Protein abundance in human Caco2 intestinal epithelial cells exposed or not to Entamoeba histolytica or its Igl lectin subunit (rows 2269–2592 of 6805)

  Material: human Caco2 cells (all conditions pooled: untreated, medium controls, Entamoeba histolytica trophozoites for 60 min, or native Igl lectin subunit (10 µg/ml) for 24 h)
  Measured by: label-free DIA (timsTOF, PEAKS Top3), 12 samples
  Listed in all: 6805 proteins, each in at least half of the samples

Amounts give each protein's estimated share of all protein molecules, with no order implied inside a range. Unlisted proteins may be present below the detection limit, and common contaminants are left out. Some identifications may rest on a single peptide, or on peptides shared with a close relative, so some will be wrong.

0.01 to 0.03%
{"gene_name": "AACS", "description": "Acetoacetyl-CoA synthetase"}
{"gene_name": "ABHD10", "description": "Palmitoyl-protein thioesterase ABHD10, mitochondrial"}
{"gene_name": "ABHD4", "description": "(Lyso)-N-acylphosphatidylethanolamine lipase"}
{"gene_name": "ACAD10", "description": "Acyl-CoA dehydrogenase family member 10"}
{"gene_name": "ADI1", "description": "Acireductone dioxygenase"}
{"gene_name": "AHCYL2", "description": "Adenosylhomocysteinase 3"}
{"gene_name": "AKR1D1", "description": "Aldo-keto reductase family 1 member D1"}
{"gene_name": "ALYREF", "description": "THO complex subunit 4"}
{"gene_name": "ANAPC1", "description": "Anaphase-promoting complex subunit 1"}
{"gene_name": "ANK3", "description": "Ankyrin-3"}
{"gene_name": "ANKRD28", "description": "Serine/threonine-protein phosphatase 6 regulatory ankyrin repeat subunit A"}
{"gene_name": "AP2M1", "description": "AP-2 complex subunit mu"}
{"gene_name": "AQR", "description": "RNA helicase aquarius"}
{"gene_name": "ARF5", "description": "ADP-ribosylation factor 5"}
{"gene_name": "ARFGEF2", "description": "Brefeldin A-inhibited guanine nucleotide-exchange protein 2"}
{"gene_name": "ARFIP2", "description": "Arfaptin-2"}
{"gene_name": "ARL2", "description": "ADP-ribosylation factor-like protein 2"}
{"gene_name": "ARMC10", "description": "Armadillo repeat-containing protein 10"}
{"gene_name": "ARPC5", "description": "Actin-related protein 2/3 complex subunit 5"}
{"gene_name": "ARPIN", "description": "Arpin"}
{"gene_name": "ASMTL", "description": "Probable bifunctional dTTP/UTP pyrophosphatase/methyltransferase protein"}
{"gene_name": "ATP1B3", "description": "Sodium/potassium-transporting ATPase subunit beta-3"}
{"gene_name": "ATP6V1B2", "description": "V-type proton ATPase subunit B, brain isoform"}
{"gene_name": "ATRIP", "description": "ATR-interacting protein"}
{"gene_name": "ATXN10", "description": "Ataxin-10"}
{"gene_name": "BAG5", "description": "BAG family molecular chaperone regulator 5"}
{"gene_name": "BASP1", "description": "Brain acid soluble protein 1"}
{"gene_name": "BDKRB2", "description": "B2 bradykinin receptor"}
{"gene_name": "BDP1", "description": "Transcription factor TFIIIB component B'' homolog"}
{"gene_name": "BICD2", "description": "Protein bicaudal D homolog 2"}
{"gene_name": "BRAT1", "description": "Integrator complex assembly factor BRAT1"}
{"gene_name": "BRD4", "description": "Bromodomain-containing protein 4"}
{"gene_name": "BUD23", "description": "18S rRNA (guanine-N(7))-methyltransferase"}
{"gene_name": "C8orf82", "description": "UPF0598 protein C8orf82"}
{"gene_name": "CAPN1", "description": "Calpain-1 catalytic subunit"}
{"gene_name": "CBS", "description": "Cystathionine beta-synthase"}
{"gene_name": "CCDC12", "description": "Coiled-coil domain-containing protein 12"}
{"gene_name": "CCDC93", "description": "Coiled-coil domain-containing protein 93"}
{"gene_name": "CD47", "description": "Leukocyte surface antigen CD47"}
{"gene_name": "CDK4", "description": "Cyclin-dependent kinase 4"}
{"gene_name": "CDKN2AIPNL", "description": "CDKN2AIP N-terminal-like protein"}
{"gene_name": "CHD1L", "description": "Chromodomain-helicase-DNA-binding protein 1-like"}
{"gene_name": "CLASP2", "description": "CLIP-associating protein 2"}
{"gene_name": "CLIP1", "description": "CAP-Gly domain-containing linker protein 1"}
{"gene_name": "CLPB", "description": "Mitochondrial disaggregase"}
{"gene_name": "CMAS", "description": "N-acylneuraminate cytidylyltransferase"}
{"gene_name": "CNBP", "description": "CCHC-type zinc finger nucleic acid binding protein"}
{"gene_name": "CNOT6L", "description": "CCR4-NOT transcription complex subunit 6-like"}
{"gene_name": "CPT2", "description": "Carnitine O-palmitoyltransferase 2, mitochondrial"}
{"gene_name": "CSNK1A1", "description": "Casein kinase I isoform alpha"}
{"gene_name": "CSNK1A1L", "description": "Casein kinase I isoform alpha-like"}
{"gene_name": "CSTF2T", "description": "Cleavage stimulation factor subunit 2 tau variant"}
{"gene_name": "CUL4B", "description": "Cullin-4B"}
{"gene_name": "CUL5", "description": "Cullin-5"}
{"gene_name": "CWF19L1", "description": "CWF19-like protein 1"}
{"gene_name": "CZIB", "description": "CXXC motif containing zinc binding protein"}
{"gene_name": "DAB2", "description": "Disabled homolog 2"}
{"gene_name": "DAD1", "description": "Dolichyl-diphosphooligosaccharide--protein glycosyltransferase subunit DAD1"}
{"gene_name": "DBR1", "description": "Lariat debranching enzyme"}
{"gene_name": "DCTN2", "description": "Dynactin subunit 2"}
{"gene_name": "DCTN3", "description": "Dynactin subunit 3"}
{"gene_name": "DDOST", "description": "Dolichyl-diphosphooligosaccharide--protein glycosyltransferase 48 kDa subunit"}
{"gene_name": "DDX10", "description": "Probable ATP-dependent RNA helicase DDX10"}
{"gene_name": "DHX16", "description": "Pre-mRNA-splicing factor ATP-dependent RNA helicase DHX16"}
{"gene_name": "DHX36", "description": "ATP-dependent DNA/RNA helicase DHX36"}
{"gene_name": "DLGAP5", "description": "Disks large-associated protein 5"}
{"gene_name": "DNAAF2", "description": "Protein kintoun"}
{"gene_name": "DNAH8", "description": "Dynein axonemal heavy chain 8"}
{"gene_name": "DNAJC8", "description": "DnaJ homolog subfamily C member 8"}
{"gene_name": "DOCK1", "description": "Dedicator of cytokinesis protein 1"}
{"gene_name": "DOHH", "description": "Deoxyhypusine hydroxylase"}
{"gene_name": "DPCD", "description": "Protein DPCD"}
{"gene_name": "DPYSL4", "description": "Dihydropyrimidinase-related protein 4"}
{"gene_name": "DUS2", "description": "tRNA-dihydrouridine(20) synthase [NAD(P)+]-like"}
{"gene_name": "DUSP3", "description": "Dual specificity protein phosphatase 3"}
{"gene_name": "EDF1", "description": "Endothelial differentiation-related factor 1"}
{"gene_name": "EHD2", "description": "EH domain-containing protein 2"}
{"gene_name": "EIF2B2", "description": "Translation initiation factor eIF2B subunit beta"}
{"gene_name": "EIF3H", "description": "Eukaryotic translation initiation factor 3 subunit H"}
{"gene_name": "EIF4G2", "description": "Eukaryotic translation initiation factor 4 gamma 2"}
{"gene_name": "ELAC2", "description": "Zinc phosphodiesterase ELAC protein 2"}
{"gene_name": "ELP3", "description": "Elongator complex protein 3"}
{"gene_name": "ENSA", "description": "Alpha-endosulfine"}
{"gene_name": "EPB41L1", "description": "Band 4.1-like protein 1"}
{"gene_name": "ERGIC1", "description": "Endoplasmic reticulum-Golgi intermediate compartment protein 1"}
{"gene_name": "EXOC6B", "description": "Exocyst complex component 6B"}
{"gene_name": "EXOSC8", "description": "Exosome complex component RRP43"}
{"gene_name": "FAM111B", "description": "Serine protease FAM111B"}
{"gene_name": "FBL", "description": "rRNA 2'-O-methyltransferase fibrillarin"}
{"gene_name": "FGD1", "description": "FYVE, RhoGEF and PH domain-containing protein 1"}
{"gene_name": "FN1", "description": "Fibronectin"}
{"gene_name": "FN3KRP", "description": "Ketosamine-3-kinase"}
{"gene_name": "FNBP4", "description": "Formin-binding protein 4"}
{"gene_name": "FNTA", "description": "Protein farnesyltransferase/geranylgeranyltransferase type-1 subunit alpha"}
{"gene_name": "FTH1", "description": "Ferritin heavy chain"}
{"gene_name": "FUS", "description": "RNA-binding protein FUS"}
{"gene_name": "GABPA", "description": "GA-binding protein alpha chain"}
{"gene_name": "GALK2", "description": "N-acetylgalactosamine kinase"}
{"gene_name": "GCLM", "description": "Glutamate--cysteine ligase regulatory subunit"}
{"gene_name": "GON7", "description": "EKC/KEOPS complex subunit GON7"}
{"gene_name": "GORASP2", "description": "Golgi reassembly-stacking protein 2"}
{"gene_name": "GPCPD1", "description": "Glycerophosphocholine phosphodiesterase GPCPD1"}
{"gene_name": "GRPEL2", "description": "GrpE protein homolog 2, mitochondrial"}
{"gene_name": "GSDME", "description": "Gasdermin-E"}
{"gene_name": "GSK3A", "description": "Glycogen synthase kinase-3 alpha"}
{"gene_name": "GSTT2", "description": "Glutathione S-transferase theta-2"}
{"gene_name": "GSTT2B", "description": "Glutathione S-transferase theta-2B"}
{"gene_name": "GTF2F1", "description": "General transcription factor IIF subunit 1"}
{"gene_name": "GTF3C2", "description": "General transcription factor 3C polypeptide 2"}
{"gene_name": "H2BC11", "description": "Histone H2B type 1-J"}
{"gene_name": "H2BC17", "description": "Histone H2B type 1-O"}
{"gene_name": "H2BC19P", "description": "Putative histone H2B type 2-D"}
{"gene_name": "H2BC20P", "description": "Putative histone H2B type 2-C"}
{"gene_name": "H2BC21", "description": "Histone H2B type 2-E"}
{"gene_name": "H2BC26", "description": "Histone H2B type 3-B"}
{"gene_name": "H2BC3", "description": "Histone H2B type 1-B"}
{"gene_name": "H6PD", "description": "GDH/6PGL endoplasmic bifunctional protein"}
{"gene_name": "HACD3", "description": "Very-long-chain (3R)-3-hydroxyacyl-CoA dehydratase 3"}
{"gene_name": "HACL1", "description": "2-hydroxyacyl-CoA lyase 1"}
{"gene_name": "HDHD5", "description": "Haloacid dehalogenase-like hydrolase domain-containing 5"}
{"gene_name": "HEATR5A", "description": "HEAT repeat-containing protein 5A"}
{"gene_name": "HEATR5B", "description": "HEAT repeat-containing protein 5B"}
{"gene_name": "HGS", "description": "Hepatocyte growth factor-regulated tyrosine kinase substrate"}
{"gene_name": "HIBADH", "description": "3-hydroxyisobutyrate dehydrogenase, mitochondrial"}
{"gene_name": "HK1", "description": "Hexokinase-1"}
{"gene_name": "HNRNPH1", "description": "Heterogeneous nuclear ribonucleoprotein H"}
{"gene_name": "HNRNPH2", "description": "Heterogeneous nuclear ribonucleoprotein H2"}
{"gene_name": "HNRNPH3", "description": "Heterogeneous nuclear ribonucleoprotein H3"}
{"gene_name": "HYI", "description": "Putative hydroxypyruvate isomerase"}
{"gene_name": "IFI30", "description": "Gamma-interferon-inducible lysosomal thiol reductase"}
{"gene_name": "IFT74", "description": "Intraflagellar transport protein 74 homolog"}
{"gene_name": "IGF2BP2", "description": "Insulin-like growth factor 2 mRNA-binding protein 2"}
{"gene_name": "IL18", "description": "Interleukin-18"}
{"gene_name": "ILVBL", "description": "2-hydroxyacyl-CoA lyase 2"}
{"gene_name": "IMPA2", "description": "Inositol monophosphatase 2"}
{"gene_name": "INTS2", "description": "Integrator complex subunit 2"}
{"gene_name": "IPO8", "description": "Importin-8"}
{"gene_name": "IRF2BP2", "description": "Interferon regulatory factor 2-binding protein 2"}
{"gene_name": "ISG15", "description": "Ubiquitin-like protein ISG15"}
{"gene_name": "ITGB1", "description": "Integrin beta-1"}
{"gene_name": "ITPR1", "description": "Inositol 1,4,5-trisphosphate-gated calcium channel ITPR1"}
{"gene_name": "JAK1", "description": "Tyrosine-protein kinase JAK1"}
{"gene_name": "KANK1", "description": "KN motif and ankyrin repeat domain-containing protein 1"}
{"gene_name": "KDM3A", "description": "Lysine-specific demethylase 3A"}
{"gene_name": "KGD4", "description": "Alpha-ketoglutarate dehydrogenase component 4"}
{"gene_name": "KIF17", "description": "Kinesin-like protein KIF17"}
{"gene_name": "KIF1B", "description": "Kinesin-like protein KIF1B"}
{"gene_name": "KIF3A", "description": "Kinesin-like protein KIF3A"}
{"gene_name": "KLC1", "description": "Kinesin light chain 1"}
{"gene_name": "KLHL7", "description": "Kelch-like protein 7"}
{"gene_name": "LAGE3", "description": "EKC/KEOPS complex subunit LAGE3"}
{"gene_name": "LARS2", "description": "Leucine--tRNA ligase, mitochondrial"}
{"gene_name": "LEMD3", "description": "Inner nuclear membrane protein Man1"}
{"gene_name": "LGMN", "description": "Legumain"}
{"gene_name": "LIG3", "description": "DNA ligase 3"}
{"gene_name": "LIG4", "description": "DNA ligase 4"}
{"gene_name": "LMAN2", "description": "Vesicular integral-membrane protein VIP36"}
{"gene_name": "LRRC40", "description": "Leucine-rich repeat-containing protein 40"}
{"gene_name": "LRRK1", "description": "Leucine-rich repeat serine/threonine-protein kinase 1"}
{"gene_name": "LRWD1", "description": "Leucine-rich repeat and WD repeat-containing protein 1"}
{"gene_name": "LSM1", "description": "U6 snRNA-associated Sm-like protein LSm1"}
{"gene_name": "LSM3", "description": "U6 snRNA-associated Sm-like protein LSm3"}
{"gene_name": "LZIC", "description": "Protein LZIC"}
{"gene_name": "MAP1S", "description": "Microtubule-associated protein 1S"}
{"gene_name": "MED14", "description": "Mediator of RNA polymerase II transcription subunit 14"}
{"gene_name": "MED20", "description": "Mediator of RNA polymerase II transcription subunit 20"}
{"gene_name": "MIA3", "description": "Transport and Golgi organization protein 1 homolog"}
{"gene_name": "MIEN1", "description": "Migration and invasion enhancer 1"}
{"gene_name": "MINDY3", "description": "Ubiquitin carboxyl-terminal hydrolase MINDY-3"}
{"gene_name": "MIS12", "description": "Protein MIS12 homolog"}
{"gene_name": "MIX23", "description": "Protein MIX23"}
{"gene_name": "MORC2", "description": "ATPase MORC2"}
{"gene_name": "MPDZ", "description": "Multiple PDZ domain protein"}
{"gene_name": "MRPL37", "description": "Large ribosomal subunit protein mL37"}
{"gene_name": "MRPL38", "description": "Large ribosomal subunit protein mL38"}
{"gene_name": "MRPL39", "description": "Large ribosomal subunit protein mL39"}
{"gene_name": "MRPS7", "description": "Small ribosomal subunit protein uS7m"}
{"gene_name": "MTREX", "description": "Exosome RNA helicase MTR4"}
{"gene_name": "MVP", "description": "Major vault protein"}
{"gene_name": "MYBBP1A", "description": "Myb-binding protein 1A"}
{"gene_name": "MYG1", "description": "MYG1 exonuclease"}
{"gene_name": "MYO5A", "description": "Unconventional myosin-Va"}
{"gene_name": "NAA35", "description": "N-alpha-acetyltransferase 35, NatC auxiliary subunit"}
{"gene_name": "NAA50", "description": "N-alpha-acetyltransferase 50"}
{"gene_name": "NADSYN1", "description": "Glutamine-dependent NAD(+) synthetase"}
{"gene_name": "NAE1", "description": "NEDD8-activating enzyme E1 regulatory subunit"}
{"gene_name": "NCAPG", "description": "Condensin complex subunit 3"}
{"gene_name": "NCBP3", "description": "Nuclear cap-binding protein subunit 3"}
{"gene_name": "NCK2", "description": "Cytoplasmic protein NCK2"}
{"gene_name": "NCLN", "description": "BOS complex subunit NCLN"}
{"gene_name": "NDC1", "description": "Nucleoporin NDC1"}
{"gene_name": "NDUFA13", "description": "NADH dehydrogenase [ubiquinone] 1 alpha subcomplex subunit 13"}
{"gene_name": "NDUFA5", "description": "NADH dehydrogenase [ubiquinone] 1 alpha subcomplex subunit 5"}
{"gene_name": "NEK9", "description": "Serine/threonine-protein kinase Nek9"}
{"gene_name": "NENF", "description": "Neudesin"}
{"gene_name": "NPLOC4", "description": "Nuclear protein localization protein 4 homolog"}
{"gene_name": "NRDE2", "description": "Nuclear exosome regulator NRDE2"}
{"gene_name": "NSDHL", "description": "Sterol-4-alpha-carboxylate 3-dehydrogenase, decarboxylating"}
{"gene_name": "NSUN4", "description": "5-cytosine rRNA methyltransferase NSUN4"}
{"gene_name": "OPLAH", "description": "5-oxoprolinase"}
{"gene_name": "OSBPL3", "description": "Oxysterol-binding protein-related protein 3"}
{"gene_name": "OSGEP", "description": "tRNA N6-adenosine threonylcarbamoyltransferase"}
{"gene_name": "OTUD6B", "description": "Deubiquitinase OTUD6B"}
{"gene_name": "OXSR1", "description": "Serine/threonine-protein kinase OSR1"}
{"gene_name": "P0DN79", "description": ""}
{"gene_name": "PAK1", "description": "Serine/threonine-protein kinase PAK 1"}
{"gene_name": "PARD3", "description": "Partitioning defective 3 homolog"}
{"gene_name": "PCIF1", "description": "mRNA (2'-O-methyladenosine-N(6)-)-methyltransferase"}
{"gene_name": "PCK1", "description": "Phosphoenolpyruvate carboxykinase, cytosolic [GTP]"}
{"gene_name": "PCTP", "description": "Phosphatidylcholine transfer protein"}
{"gene_name": "PDZK1", "description": "Na(+)/H(+) exchange regulatory cofactor NHE-RF3"}
{"gene_name": "PEF1", "description": "Peflin"}
{"gene_name": "PELP1", "description": "Proline-, glutamic acid- and leucine-rich protein 1"}
{"gene_name": "PGPEP1", "description": "Pyroglutamyl-peptidase 1"}
{"gene_name": "PHAX", "description": "Phosphorylated adapter RNA export protein"}
{"gene_name": "PHB1", "description": "Prohibitin 1"}
{"gene_name": "PHIP", "description": "PH-interacting protein"}
{"gene_name": "PITRM1", "description": "Presequence protease, mitochondrial"}
{"gene_name": "PLA2G4A", "description": "Cytosolic phospholipase A2"}
{"gene_name": "PLEKHA7", "description": "Pleckstrin homology domain-containing family A member 7"}
{"gene_name": "PLIN5", "description": "Perilipin-5"}
{"gene_name": "PML", "description": "Protein PML"}
{"gene_name": "PNPT1", "description": "Polyribonucleotide nucleotidyltransferase 1, mitochondrial"}
{"gene_name": "POGLUT1", "description": "Protein O-glucosyltransferase 1"}
{"gene_name": "POLB", "description": "DNA polymerase beta"}
{"gene_name": "POLR1D", "description": "DNA-directed RNA polymerases I and III subunit RPAC2"}
{"gene_name": "PPM1B", "description": "Protein phosphatase 1B"}
{"gene_name": "PPM1H", "description": "Protein phosphatase 1H"}
{"gene_name": "PPP1R7", "description": "Protein phosphatase 1 regulatory subunit 7"}
{"gene_name": "PRDM15", "description": "PR domain zinc finger protein 15"}
{"gene_name": "PRKCI", "description": "Protein kinase C iota type"}
{"gene_name": "PRPF38A", "description": "Pre-mRNA-splicing factor 38A"}
{"gene_name": "PRPF4", "description": "U4/U6 small nuclear ribonucleoprotein Prp4"}
{"gene_name": "PSMD8", "description": "26S proteasome non-ATPase regulatory subunit 8"}
{"gene_name": "PSMG1", "description": "Proteasome assembly chaperone 1"}
{"gene_name": "PTPN12", "description": "Tyrosine-protein phosphatase non-receptor type 12"}
{"gene_name": "PTPN2", "description": "Tyrosine-protein phosphatase non-receptor type 2"}
{"gene_name": "PTPRK", "description": "Receptor-type tyrosine-protein phosphatase kappa"}
{"gene_name": "PUDP", "description": "Pseudouridine-5'-phosphatase"}
{"gene_name": "PUS7", "description": "Pseudouridylate synthase 7 homolog"}
{"gene_name": "PYCR1", "description": "Pyrroline-5-carboxylate reductase 1, mitochondrial"}
{"gene_name": "Q6ZSR9", "description": "Uncharacterized protein FLJ45252"}
{"gene_name": "QRICH1", "description": "Transcriptional regulator QRICH1"}
{"gene_name": "RAB1B", "description": "Ras-related protein Rab-1B"}
{"gene_name": "RAB1C", "description": "Putative Ras-related protein Rab-1C"}
{"gene_name": "RAB8B", "description": "Ras-related protein Rab-8B"}
{"gene_name": "RBBP8", "description": "DNA endonuclease RBBP8"}
{"gene_name": "RBM27", "description": "RNA-binding protein 27"}
{"gene_name": "RBM39", "description": "RNA-binding protein 39"}
{"gene_name": "REXO4", "description": "RNA exonuclease 4"}
{"gene_name": "RHPN2", "description": "Rhophilin-2"}
{"gene_name": "RHPN2P1", "description": "Putative rhophilin-2-like protein RHPN2P1"}
{"gene_name": "RIOX2", "description": "Ribosomal oxygenase 2"}
{"gene_name": "RNF214", "description": "RING finger protein 214"}
{"gene_name": "RNF8", "description": "E3 ubiquitin-protein ligase RNF8"}
{"gene_name": "RPLP0", "description": "Large ribosomal subunit protein uL10"}
{"gene_name": "RPP30", "description": "Ribonuclease P protein subunit p30"}
{"gene_name": "RPS24", "description": "Small ribosomal subunit protein eS24"}
{"gene_name": "RPS28", "description": "Small ribosomal subunit protein eS28"}
{"gene_name": "RPS6KA1", "description": "Ribosomal protein S6 kinase alpha-1"}
{"gene_name": "RRM2", "description": "Ribonucleoside-diphosphate reductase subunit M2"}
{"gene_name": "S100A4", "description": "Protein S100-A4"}
{"gene_name": "SBF1", "description": "Myotubularin-related protein 5"}
{"gene_name": "SCYL2", "description": "SCY1-like protein 2"}
{"gene_name": "SEC24A", "description": "Protein transport protein Sec24A"}
{"gene_name": "SEC63", "description": "Translocation protein SEC63 homolog"}
{"gene_name": "SEPTIN10", "description": "Septin-10"}
{"gene_name": "SF1", "description": "Splicing factor 1"}
{"gene_name": "SF3B6", "description": "Splicing factor 3B subunit 6"}
{"gene_name": "SIK2", "description": "Serine/threonine-protein kinase SIK2"}
{"gene_name": "SLC4A1AP", "description": "Kanadaptin"}
{"gene_name": "SMYD5", "description": "Protein-lysine N-trimethyltransferase SMYD5"}
{"gene_name": "SNRNP70", "description": "U1 small nuclear ribonucleoprotein 70 kDa"}
{"gene_name": "SNRPD3", "description": "Small nuclear ribonucleoprotein Sm D3"}
{"gene_name": "SPAG1", "description": "Sperm-associated antigen 1"}
{"gene_name": "SPAST", "description": "Spastin"}
{"gene_name": "SPR", "description": "Sepiapterin reductase"}
{"gene_name": "SPTB", "description": "Spectrin beta chain, erythrocytic"}
{"gene_name": "SPTBN5", "description": "Spectrin beta chain, non-erythrocytic 5"}
{"gene_name": "SRI", "description": "Sorcin"}
{"gene_name": "SRPK2", "description": "SRSF protein kinase 2"}
{"gene_name": "SRSF8", "description": "Serine/arginine-rich splicing factor 8"}
{"gene_name": "SSH3", "description": "Protein phosphatase Slingshot homolog 3"}
{"gene_name": "STBD1", "description": "Starch-binding domain-containing protein 1"}
{"gene_name": "SUPV3L1", "description": "ATP-dependent RNA helicase SUPV3L1, mitochondrial"}
{"gene_name": "SYAP1", "description": "Synapse-associated protein 1"}
{"gene_name": "SYNJ2BP", "description": "Synaptojanin-2-binding protein"}
{"gene_name": "TACC3", "description": "Transforming acidic coiled-coil-containing protein 3"}
{"gene_name": "TAPBP", "description": "Tapasin"}
{"gene_name": "TASOR", "description": "Protein TASOR"}
{"gene_name": "TECR", "description": "Very-long-chain enoyl-CoA reductase"}
{"gene_name": "TELO2", "description": "Telomere length regulation protein TEL2 homolog"}
{"gene_name": "TFB2M", "description": "Dimethyladenosine transferase 2, mitochondrial"}
{"gene_name": "THADA", "description": "tRNA (32-2'-O)-methyltransferase regulator THADA"}
{"gene_name": "THBS1", "description": "Thrombospondin-1"}
{"gene_name": "THOC1", "description": "THO complex subunit 1"}
{"gene_name": "THOC5", "description": "THO complex subunit 5"}
{"gene_name": "TOMM34", "description": "Mitochondrial import receptor subunit TOM34"}
{"gene_name": "TPMT", "description": "Thiopurine S-methyltransferase"}
{"gene_name": "TRMT112", "description": "Multifunctional methyltransferase subunit TRM112-like protein"}
{"gene_name": "TRMT6", "description": "tRNA (adenine(58)-N(1))-methyltransferase non-catalytic subunit TRM6"}
{"gene_name": "TRPS1", "description": "Zinc finger transcription factor Trps1"}
{"gene_name": "TTC7B", "description": "Tetratricopeptide repeat protein 7B"}
{"gene_name": "TTN", "description": "Titin"}
{"gene_name": "TUBGCP2", "description": "Gamma-tubulin complex component 2"}
{"gene_name": "TYMS", "description": "Thymidylate synthase"}
{"gene_name": "UBA5", "description": "Ubiquitin-like modifier-activating enzyme 5"}
{"gene_name": "UBE3C", "description": "Ubiquitin-protein ligase E3C"}
{"gene_name": "UBE4A", "description": "Ubiquitin conjugation factor E4 A"}
{"gene_name": "UBQLN2", "description": "Ubiquilin-2"}
{"gene_name": "UBQLN4", "description": "Ubiquilin-4"}
{"gene_name": "UBXN7", "description": "UBX domain-containing protein 7"}
{"gene_name": "UPF2", "description": "Regulator of nonsense transcripts 2"}
{"gene_name": "USP28", "description": "Ubiquitin carboxyl-terminal hydrolase 28"}
{"gene_name": "USP54", "description": "Ubiquitin carboxyl-terminal hydrolase 54"}
{"gene_name": "VAMP8", "description": "Vesicle-associated membrane protein 8"}
{"gene_name": "VPS4B", "description": "Vacuolar protein sorting-associated protein 4B"}
{"gene_name": "WASF2", "description": "Actin-binding protein WASF2"}
{"gene_name": "WASHC4", "description": "WASH complex subunit 4"}
{"gene_name": "WDFY1", "description": "WD repeat and FYVE domain-containing protein 1"}
{"gene_name": "YIPF6", "description": "Protein YIPF6"}
{"gene_name": "ZC3H13", "description": "Zinc finger CCCH domain-containing protein 13"}
{"gene_name": "ZFHX3", "description": "Zinc finger homeobox protein 3"}
{"gene_name": "ZZEF1", "description": "Zinc finger ZZ-type and EF-hand domain-containing protein 1"}